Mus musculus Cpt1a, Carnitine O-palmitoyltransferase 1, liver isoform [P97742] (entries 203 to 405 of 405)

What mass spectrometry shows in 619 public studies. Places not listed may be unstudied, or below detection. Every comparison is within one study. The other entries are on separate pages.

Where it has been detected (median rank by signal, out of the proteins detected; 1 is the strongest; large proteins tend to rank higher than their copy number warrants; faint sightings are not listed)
ventral tegmental area: #2000 of 3200 (1 study)
striatum: #3000 of 6700 (4 studies, 1700 to 3200)
NCU10K cells: #2200 of 3600 (1 study)
AML cells: #2700 of 5600 (1 study)
B16 cells: #2800 of 5600 (1 study)
spermatocytes: #3100 of 7000 (1 study)
frontal cortex: #2400 of 4200 (1 study)
blastocyst: #2700 of 5100 (2 studies, 2600 to 2700)
cortical neurons: #3000 of 6500 (4 studies, 2000 to 5500)
MutuDC cells: #3100 of 6400 (1 study)
activated CD4+ T cells: #2600 of 4400 (1 study)
Th2 cells: #3300 of 7200 (2 studies, 2300 to 4300)
tendon: #2400 of 3600 (1 study)
ML-1 cells: #3400 of 7000 (1 study)
femur: #3200 of 6200 (1 study)
forearm bone: #3300 of 6400 (1 study)
cerebellum: #3200 of 6000 (5 studies, 1700 to 3700)
pluripotent stem cells: #3500 of 7000 (1 study)
RAW264.7 cells: #3100 of 5300 (3 studies, 2500 to 3600)
MEF cells: #3100 of 5100 (1 study)
Hepa 1-6 cells: #3400 of 6100 (2 studies, 3100 to 3700)
cancer-associated fibroblasts: #3200 of 5500 (1 study)
CD8+ T cells: #3600 of 6700 (9 studies, middle half 2000 to 3900)
cytotoxic T cells: #3600 of 6700 (4 studies, 3200 to 3800)
small cell lung cancer cells: #3400 of 5700 (1 study)
pelvis: #3500 of 6100 (1 study)
immortalized bone marrow-derived macrophages: #3200 of 4900 (2 studies, 2100 to 4200)
neural stem cells: #3600 of 6500 (2 studies, 1500 to 5700)
round spermatids: #3300 of 5200 (1 study)
Ba/F3 cells: #3300 of 5300 (2 studies, 3000 to 3600)
iKras PDAC cells: #3300 of 5100 (1 study)
lymph node T cells: #3900 of 7000 (1 study)
Th17 cells: #3600 of 6000 (1 study)
lung adenocarcinoma cells: #3600 of 5500 (1 study)
mammary xenograft tumor (Homo sapiens with Mus musculus): #4400 of 8100 (1 study)
J774A.1 cells: #3900 of 5900 (1 study)
CGR8 cells: #4000 of 6000 (1 study)
MIN6 cells: #4800 of 8300 (1 study)
mini-oocytes: #4200 of 6000 (1 study)
blood progenitor cells: #5000 of 8300 (1 study)

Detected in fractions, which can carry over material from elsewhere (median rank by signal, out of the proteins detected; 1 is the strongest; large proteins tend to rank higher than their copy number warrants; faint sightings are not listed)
kidney, integral membranes: #52 of 1700 (1 study)
kidney, extracted fraction: #75 of 2300 (1 study)
spleen, integral membranes: #110 of 2200 (1 study)
lung, integral membranes: #110 of 2200 (1 study)
urinary bladder, integral membranes: #100 of 1800 (1 study)
intestine, integral membranes: #120 of 1900 (1 study)
bone marrow, membranes: #300 of 8500 (1 study)
kidney tubular epithelial cells, mitochondria: #150 of 1400 (1 study)
primary hepatocytes, insoluble fraction: #210 of 2200 (1 study)
liver, membranes: #260 of 3500 (1 study)
liver, cytoplasm: #370 of 6600 (1 study)
retina, membranes: #300 of 4200 (1 study)
kidney, mitochondria: #190 of 1600 (1 study)
retina photoreceptor segments, photoreceptor segments: #280 of 3000 (1 study)
intestinal organoids, mitochondria: #280 of 2700 (1 study)
liver, mitochondria: #250 of 1800 (8 studies, middle half 170 to 340)
heart, mitochondria: #280 of 2100 (2 studies, 240 to 320)
brain microvessels, microvascular fragments: #740 of 9100 (1 study)
heart, integral membranes: #260 of 1100 (1 study)
brain, membranes: #650 of 4300 (2 studies)
liver, nuclear extract: #840 of 6500 (1 study)
small intestinal epithelial cells, membranes: #880 of 6400 (1 study)
gastrocnemius muscle, soluble fraction: #740 of 4300 (1 study)
brown adipose tissue, mitochondria: #740 of 4300 (1 study)
hippocampus, autophagic vesicles: #520 of 1800 (1 study)
primary myoblasts, cytoplasm: #770 of 3800 (1 study)
heart, decellularized extracellular matrix: #640 of 2600 (1 study)
heart, membranes: #890 of 4900 (1 study)
cerebral cortex, synaptoneurosomes: #1300 of 8600 (1 study)
lung, extracellular vesicles: #900 of 3600 (1 study)
kidney, nuclear extract: #1500 of 7200 (1 study)
gonadal white adipocytes, culture medium: #1700 of 6900 (1 study)
lung, nuclear extract: #1800 of 7400 (1 study)
hippocampus, synaptosomes: #2000 of 8100 (1 study)

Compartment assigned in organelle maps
mitochondrion: cortical neurons, liver, E14TG2a cells

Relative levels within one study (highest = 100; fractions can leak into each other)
liver mitochondria 100, kidney mitochondria 56, heart mitochondria 5, brown adipose tissue mitochondria 2
right atrium 100, left atrium 91, right ventricle 45, left ventricle 36
kidney 100, liver 64, brain 18
kidney 100, lung 14, spleen 8, thymus 3
blastocyst 100, morula 13
cultured microglia 100, microglia 21, BV-2 cells 14
kidney 100, liver 88, brain 23
skeletal muscle 100, stomach 50, kidney 46, liver 43, down to brain 16
dorsal root ganglion 100, paw skin 61, dorsal spinal cord 55, sciatic nerve 49
fractions of 4T1 cells: 2800 g pellet 100, blebbisomes 75, motile vesicles 27, large extracellular vesicles 21, down to small extracellular vesicles 4

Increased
splenic B cells from Cd23-cre mice activated for 24 h on CD40L-expressing feeder cells with IL-4; Eif4a1 knockout vs wild type: 1.7-fold (n=3)
splenic follicular B cells from mice, sorted and activated in culture with anti-IgM and IL-4 for 24 h; Myc knockout vs control: 1.8-fold (n=3)
adipocyte-derived extracellular vesicles from epididymal white adipose tissue of male C57BL/6J mice, isolated by ultracentrifugation; obese vs lean mice, ultracentrifugation-isolated AdEVs: 2.8-fold (n=4)
adipocyte-derived extracellular vesicles from epididymal white adipose tissue of male C57BL/6J mice, isolated by size-exclusion chromatography; obese vs lean mice, SEC-isolated AdEVs: 3-fold (n=4)
primary B cells from mouse lymph nodes, activated in culture; rapamycin vs no rapamycin, both with anti-IgM + anti-CD40 + IL-4: 1.7-fold (n=3)
mouse Ba/F3 cells expressing FLT3-ITD with the insertion in the juxtamembrane domain; quizartinib (24 h) vs untreated: 2.8-fold (n=4)
mouse Ba/F3 cells expressing FLT3-ITD with the insertion in the tyrosine kinase domain; quizartinib (24 h) vs untreated: 2-fold (n=4)
blastocysts from C57BL/6J female x PWK/PhJ male mice, cultured in vitro from 8-cell embryos vs full-grown oocytes of C57BL/6J female mice; blastocyst vs full-grown oocyte: quantified only in Blastocyst (n=2)
single pre-implantation mouse embryos; L-carnitine vs none, both under mTOR inhibitor for 2 days: 1.9-fold (n=5)
crude mitochondrial fraction from brown adipose tissue of adult mice; cold (6 °C) for 7 days vs thermoneutrality (30 °C): quantified only in cold 7 d (n=3)
brown adipose tissue of adult mice; germline Ucp1 knockout vs wild type: 1.4-fold (n=8)
interscapular brown adipose tissue of mice; high-fat diet vs normal chow diet: 2.7-fold (n=4)
brown adipose tissue of adult male C57BL/6J mice; diet-induced obesity (high-fat diet) vs normal chow control: 1.5-fold (n=6)
C2C12 mouse myoblast cells; Zbed6 knockout vs wild type: 2.1-fold
corpus callosum of mice; lysolecithin lesion at 7 dpi vs no injection: 1.7-fold (n=4)
corpus callosum of mice; lysolecithin lesion at 14 dpi vs no injection: 1.8-fold (n=5)
mouse embryonic fibroblasts and early iPSC colonies during reprogramming with Yamanaka factors; CYLD-deficient vs wild-type, day 4 of reprogramming: 1.6-fold (n=3)
46C mouse embryonic stem cells; 2i + LIF medium vs serum + LIF medium: 2.3-fold (n=2)
epididymal visceral white adipose tissue of mice; 8 weeks high-fat diet vs 8 weeks regular chow: 4.1-fold (n=5)
epididymal visceral white adipose tissue of mice; 4 weeks high-fat diet then 4 weeks chow vs 8 weeks regular chow: 3.6-fold (n=5)
mouse EPP2 pancreatic cancer cells with doxycycline-induced Cas9; Ctu1 knockout vs control, both with 50 nM rapamycin: 1.7-fold (n=5)
mouse EPP2 pancreatic cancer cells with doxycycline-induced Cas9; Elp3 knockout vs control, both with 50 nM rapamycin: 1.9-fold (n=5)
heart of young mice; Oma1 knockout vs wild-type Oma1, both with cardiac Cox10 knockout: 1.4-fold (n=5)
Percoll-purified mitochondria from hearts of mice; Tfam knockout vs control: 2.2-fold (n=2)
Percoll-purified mitochondria from hearts of mice; Twnk knockout vs control: 2-fold (n=3)
mini-gut organoids grown from mouse Lgr5+ intestinal stem cells in Matrigel; differentiated enterocyte-like state (Wnt inhibition with IWP-2) vs crypt-like state (Wnt stimulation with CHIR99021): 3.1-fold (n=3)
mini-gut organoids grown in Matrigel from mouse Lgr5+ intestinal stem cells; differentiated (Wnt inhibition, IWP-2) vs crypt-like (Wnt stimulation, CHIR99021): 3.1-fold (n=3)
cultured mouse keratinocytes co-cultured with dermal fibroblasts; Foxn1 overexpression vs GFP control, both in hypoxia: 2.4-fold
kidney of C57BL/6J mice; 4 weeks vs 1 week of age: 2-fold (n=10)
whole lenses of postnatal day 1 C57BL/6J mice vs whole lenses of embryonic day 15.5 C57BL/6J mice; postnatal day 1 vs embryonic day 15.5, wild type: 1.3-fold (n=3)
mitochondria isolated from liver of adult C3H/HeJ mice; DEN-induced tumor vs saline-treated liver: 1.8-fold (n=8)
mitochondria isolated from liver of adult C3H/HeJ mice; DEN-induced tumor vs nontumor tissue of DEN-treated mice: 1.6-fold (n=9)
liver tissue of adult male C57BL/6N mice on a high-fat diet; IMT vs vehicle, both on a high-fat diet: 1.5-fold (n=3)
liver of adult male C57BL/6J mice; high-fat diet vs normal chow diet: 1.6-fold (n=2)
liver of female Lal-/- (lysosomal acid lipase-deficient) mice; lanifibranor (30 mg/kg, 21 days) vs vehicle: 2.3-fold (n=4)
cytoplasmic fraction of livers from 3-month-old C57BL/6 mice; p62 S351A knock-in vs p62 wild type, both with hepatocyte Atg7 knockout: 1.5-fold
cytoplasmic fraction of livers from 3-month-old C57BL/6 mice; p62 T352A knock-in vs p62 wild type, both with hepatocyte Atg7 knockout: 2-fold
mouse MH22a hepatoma cells; tirapazamine-resistant subline (kept in 5 µM tirapazamine) vs parental line: 1.7-fold (n=3)
mouse prostate cancer MPC3 cells; RNF185 shRNA knockdown vs empty pLKO vector control: 1.6-fold (n=3)
mouse NIH/3T3 fibroblasts; cycloheximide vs control: 2-fold (n=4)
pancreatic islets of female mice; beta-cell Vps41 knockout vs floxed control: 1.7-fold (n=3)
synaptic membrane fraction from striatum of mice; glutamatergic neuron-specific Fbxo7 knockout vs wild type: 1.9-fold (n=3)
testes of adult mice; Mov10l1 conditional knockout vs littermate control: 1.6-fold (n=5)
visceral white adipose tissue of adult male C57BL/6 mice; high-fat diet vs control diet: 1.6-fold (n=6)

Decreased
primary B cells from mouse lymph nodes, activated in culture; LPS + IL-4 stimulation vs naive: 2.3-fold (n=3)
primary B cells from mouse lymph nodes; activated vs naive: 3.4-fold (n=3)
CD19+ B cells sorted from lymph nodes of adult C57BL/6 mice; LPS and IL-4 (24 h) vs naive: 2.7-fold (n=3)
splenic CD23+ B cells from mice, purified and stimulated in vitro; TLR9 ligand added vs none, in wild-type B cells stimulated with anti-IgM and anti-CD40: 1.3-fold (n=4)
splenic CD23+ B cells from mice, purified and stimulated in vitro; TLR9 ligand added vs none, in Rock1 knockout B cells stimulated with anti-IgM and anti-CD40: 1.5-fold (n=4)
B cells purified from lymph nodes of adult C57BL/6 mice; anti-CD40 (40 h) vs naive: 1.8-fold (n=3)
B cells purified from lymph nodes of adult C57BL/6 mice; anti-CD40 + IL-4 (40 h) vs naive: 5.7-fold (n=3)
B cells purified from lymph nodes of adult C57BL/6 mice; anti-IgM (40 h) vs naive: 4.9-fold (n=3)
B cells purified from lymph nodes of adult C57BL/6 mice; anti-IgM + anti-CD40 (40 h) vs naive: 7.7-fold (n=3); this study has 2 more such comparisons
blood neutrophils from adult mice with DSS-induced colitis; Wnt5a/Wnt5b double knockout vs wild type, both given DSS: 2.1-fold (n=3)
CD8+ T cells from wild-type mice; CD3/CD28 stimulation for 48 h vs not stimulated, Foxk1 knockout: 3.5-fold (n=4)
EpCAM+ colonic epithelial cells sorted from distal colon of C57BL/6 mice; wild-type C. rodentium-attached cells (6 dpi) vs uninfected: 2-fold (n=3)
EpCAM+ colonic epithelial cells sorted from distal colon of C57BL/6 mice; CRM12 C. rodentium-attached cells (6 dpi) vs uninfected: 1.8-fold (n=3)
astrocytes cultured from postnatal cerebral cortex of C57BL/6J mice; EGF + bFGF vs bFGF alone (10-day culture): 1.5-fold (n=4)
in vitro activated cytotoxic T lymphocytes from mouse, maintained in IL-2; Usp30 knockout vs wild type, IL-2 maintained: 3.9-fold (n=4)
in vitro activated cytotoxic T lymphocytes from mouse, maintained in IL-2; Usp30 knockout vs wild type, both restimulated with anti-CD3 for 4.5 h: 1.9-fold (n=4)
in vitro activated cytotoxic T lymphocytes from mouse, maintained in IL-2; Usp30 knockout vs wild type, both restimulated with anti-CD3 for 4.5 h plus cycloheximide: 3.2-fold (n=4)
mouse embryonic stem cells (E14TG2a) differentiated towards epiblast-like cells; 24 h of epiblast-like cell induction vs untreated: 2.8-fold (n=4)
mouse embryonic stem cells (E14TG2a) differentiated towards epiblast-like cells; 48 h of epiblast-like cell induction vs untreated: 9.8-fold (n=4)
mouse embryonic stem cells (E14TG2a) differentiated towards epiblast-like cells; 72 h of epiblast-like cell induction vs untreated: 31-fold (n=4)
mouse E14Tg2a embryonic stem cells; serum/LIF steady state vs 2iL ground state: 14-fold (n=3)
mouse E14Tg2a embryonic stem cells; epiblast-like stem cells (72 h) vs 2iL ground state: 3.2-fold (n=3)
mouse E14Tg2a embryonic stem cells; 2iL to serum/LIF for 1 day vs 2iL: 3.4-fold (n=3)
mouse E14Tg2a embryonic stem cells; 2iL to serum/LIF for 3 days vs 2iL: 9.2-fold (n=3); this study has 2 more such comparisons
epiblast-like cells differentiated for 48 h from mouse J1 embryonic stem cells vs naive mouse J1 embryonic stem cells cultured in 2i/LIF; epiblast-like cells (48 h differentiation) vs naive embryonic stem cells, both wild type: 4.9-fold (n=3)
mouse embryonic stem cell-derived gastruloids; 48 h vs 0 h: 3-fold (n=3)
mouse embryonic stem cell-derived gastruloids; 72 h vs 0 h: 2.8-fold (n=3)
mouse embryonic stem cell-derived gastruloids; 96 h vs 0 h: 4.9-fold (n=3)
mouse embryonic stem cell-derived gastruloids; 120 h vs 0 h: 6.8-fold (n=3)
NP-40 soluble fraction of left ventricles of 14-17 week old mice; Rbm20 P635L knock-in vs wild type: 1.4-fold (n=6)
NP-40 soluble fraction of left ventricles of 14-17 week old mice; Rbm20 R636Q knock-in vs wild type: 1.3-fold (n=6)
immortalized adult-derived mouse microglial (IMG) cells; LPS (24 h) vs untreated, in Kdm5b knockout cells: 1.5-fold (n=3)
immortalized adult-derived mouse microglial (IMG) cells; Kdm5b knockout pool vs wild type, both with LPS for 24 h: 1.5-fold (n=3)
intestinal epithelial cells isolated from the colon of mice; wild-type Citrobacter rodentium infection vs uninfected: 1.6-fold (n=2)
kidney of adult mice; unilateral ureteral obstruction vs sham operation: 2.8-fold (n=5)
liver of C57BL/6N-background mice; Apc/Smad4 intestinal cancer cachexia vs wild-type littermates, females: 1.3-fold (n=2)
livers of adult female mice after 24 h fasting; hepatocyte Tsc1 knockout with RagA GTP vs wild type: 1.8-fold (n=4)
cytoplasmic fraction of livers from 3-month-old C57BL/6 mice; hepatocyte-specific Atg7 knockout vs control: 1.8-fold
mouse MBEC4 brain microvascular endothelial cells; low arginine vs normal arginine medium, both with GCN2iB: 1.5-fold (n=3)
Meis1/Hoxa9-transformed mouse leukemic cells; TUT4/7 inhibitor 2266 vs DMSO vehicle: 2-fold (n=4)
naive CD4+ T cells purified from spleens of mice; 24 h activation with anti-CD3/CD28 vs resting, young mice: 3.5-fold (n=3)
neural retina of mice; AdipoR1 knockout vs wild type: 1.7-fold (n=6)
sorted male germ cells from mouse testis; early pachytene vs zygotene spermatocytes: 2.1-fold (n=3)
superior mesenteric artery of 14-week-old mice; smooth muscle-specific LRP1 knockout vs wild type: 1.6-fold (n=4)

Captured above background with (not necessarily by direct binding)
streptavidin pull-downs of biotinylated proteins from isolated cortical blood vessels of adult mice with astrocyte-specific AAV expression; astrocyte TurboID endfoot pull-down vs tdTomato control pull-down, both PBS-injected: quantified only in TurboID PBS (n=3)
affinity pull-downs from cultured mouse cells; TUBA4A pull-down vs GFP alone: 12-fold (n=8)
anti-FLAG pull-downs from Atg7 knockout mouse embryonic fibroblasts; ATG7(2) pull-down vs empty vector pull-down: quantified only in ATG7(2) bait (n=3)
immunoprecipitates from liver nuclear extracts of mice; anti-PER2 immunoprecipitation from wild-type vs Per1/2 knockout extract: 2-fold (n=2)
GST pull-downs from nuclear extracts of livers of adult male C57BL/6N mice; GST-Zfp697 pull-down vs GST alone: 3.4-fold (n=3)
pull-downs with avidin beads from mouse liver lysate; RACK2 pull-down vs beads without RACK2: 2.6-fold (n=2)
chromatin immunoprecipitates from formaldehyde-crosslinked lung of C57BL/6N mice; BMAL1 pull-down vs IgG control, ZT7: quantified only in BMAL1 ZT7 (n=3)
chromatin immunoprecipitates from formaldehyde-crosslinked lung of C57BL/6N mice; CLOCK pull-down vs IgG control, ZT7: quantified only in CLOCK ZT7 (n=3)
antibody-guided proximity-labeling pull-downs from mouse RAW264.7 macrophage cells; SSBP1 antibody vs PABPC1 antibody: 3.1-fold (n=3)

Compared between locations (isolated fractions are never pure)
extracellular vesicles from mouse 4T1 breast cancer cells; MoVes vs small EVs: 8.3-fold higher (n=3)
Mus musculus; brain capillary fraction vs whole brain lysate: 7.3-fold higher (n=4)
Mus musculus; isolated brain endothelial cells vs full brain tissue: 5.7-fold higher (n=4)
Mus musculus synaptic membranes; cerebellum vs hippocampus, males: 1.5-fold higher (n=4)
Mus musculus; GFP-positive interneurons vs GFP-negative cells, both sham: 1.9-fold lower (n=6)
Mus musculus; cTECs vs mTECs: 1.5-fold higher (n=3)
Mus musculus; dorsal spinal cord vs dorsal root ganglia: 1.7-fold lower (n=6)
Mus musculus mitochondria; kidney vs liver: 1.7-fold lower (n=5)
Mus musculus; kidney vs brain: 5.4-fold higher (n=2)
Mus musculus; kidney vs brain: 4.3-fold higher (n=2)
Mus musculus nuclear extract; kidney vs liver, ZT4: 1.7-fold lower (n=3)
heart tissue of mice; left atrium vs left ventricle: 2.6-fold higher (n=3)
Mus musculus mitochondria; liver vs heart: 18-fold higher (n=5)
Mus musculus; liver vs brain: 3.5-fold higher (n=2)
Mus musculus; liver vs brain: 3.8-fold higher (n=2)
Mus musculus; lung vs kidney: 8.3-fold lower (n=3)
Mus musculus nuclear extract; lung vs liver, ZT7: 1.8-fold lower (n=3)
Mus musculus; mesangial cells vs endothelial cells: 1.6-fold higher (n=5)
Mus musculus; outer nuclear layer vs photoreceptor segments, in control mice: 9-fold lower (n=6)
heart tissue of mice; right atrium vs right ventricle: 2-fold higher (n=3)
Mus musculus; thymus vs spleen: 2.8-fold lower (n=3)